Title: Arabidopsis thaliana Flotillin-like protein 2 (FLOT2)

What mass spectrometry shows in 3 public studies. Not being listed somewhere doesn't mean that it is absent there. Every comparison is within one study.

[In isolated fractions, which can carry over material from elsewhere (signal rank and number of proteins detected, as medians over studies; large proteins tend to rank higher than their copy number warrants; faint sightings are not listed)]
* leaf, lipid droplets; rank 36 of 140 (1 study)
* chloroplasts; rank 620 of 3700 (1 study)

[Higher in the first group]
* ciaf1-1 mutant vs wild type Col-0 — leaves of mature rosette of Arabidopsis thaliana — 2.6× (n=2)